Chlorocebus sabaeus WBP11 (WW domain binding protein 11) [A0A0D9R7R6]

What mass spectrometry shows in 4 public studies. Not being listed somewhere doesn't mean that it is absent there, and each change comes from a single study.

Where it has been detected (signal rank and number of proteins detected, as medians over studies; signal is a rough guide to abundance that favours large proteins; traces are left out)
  COS-7 cells | no. 840 of 7900 (1 study)
  Vero E6 cells | no. 980 of 5100 (2 studies, 660 to 1300)
  Vero E6 cells (Chlorocebus sabaeus with Severe acute respiratory syndrome coronavirus 2) | no. 1000 of 4400 (3 studies, 710 to 1300)